Bacillus subtilis Cysteine desulfurase SufS (sufS)

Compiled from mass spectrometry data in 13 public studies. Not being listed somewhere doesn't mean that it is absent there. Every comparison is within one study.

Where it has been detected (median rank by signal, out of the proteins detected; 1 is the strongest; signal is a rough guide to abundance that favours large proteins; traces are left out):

- pellicle biofilm	rank 210 of 2500 (1 study)
- cultured cells	rank 250 of 1700 (8 studies, middle half 200 to 330)
- spores	rank 270 of 1500 (2 studies, 220 to 320)
- spores and germinating cells	rank 490 of 1500 (1 study)

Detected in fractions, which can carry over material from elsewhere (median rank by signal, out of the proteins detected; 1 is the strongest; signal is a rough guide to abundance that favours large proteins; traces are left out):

- cultured cells, soluble fraction	rank 210 of 1700 (1 study)
- cultured cells, cytosol	rank 210 of 800 (1 study)

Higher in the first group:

- Bacillus subtilis PY79 wild-type cells; 3% ethanol (60 min) vs untreated: 2.2× (n=3)
- Bacillus subtilis PY79 cells with stop codons in rsbRA and rsbS and deletion of other stressosome components; 3% ethanol (60 min) vs untreated, in rsbRA/rsbS stop-codon strain: 1.7× (n=3)
- pellicle biofilm of Bacillus subtilis NCIB 3610; 20 h vs 8 h of biofilm growth: 1.9× (n=3)
- pellicle biofilm of Bacillus subtilis NCIB 3610; 32 h vs 8 h of biofilm growth: 1.8× (n=3)